== Diphenylamine ==

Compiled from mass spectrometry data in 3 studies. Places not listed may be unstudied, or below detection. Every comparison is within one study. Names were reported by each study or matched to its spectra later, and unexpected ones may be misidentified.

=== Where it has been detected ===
* blood plasma (Homo sapiens)	1 study
* saliva (Homo sapiens)	1 study
* dental plaque (microbial community with Homo sapiens)	1 study